== Methylenetetrahydrofolate--tRNA-(uracil-5-)-methyltransferase TrmFO (trmFO), Zymomonas mobilis [Q5NPP5] ==

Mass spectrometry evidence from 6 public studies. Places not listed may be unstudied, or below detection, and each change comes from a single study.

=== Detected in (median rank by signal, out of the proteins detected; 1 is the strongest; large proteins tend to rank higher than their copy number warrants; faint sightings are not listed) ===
cultured cells [#540 of 1500 (6 studies, 450 to 740)]

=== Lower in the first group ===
extracellular fraction (culture supernatant) of Zymomonas mobilis ZM4 expressing Caulobacter crescentus glycosyl hydrolase GH3; cellobiose-adapted growth vs glucose growth: 2× (n=3)
extracellular fraction (culture supernatant) of Zymomonas mobilis ZM4 expressing Caulobacter crescentus glycosyl hydrolase GH3; sucrose-adapted growth vs glucose growth: 1.7× (n=3)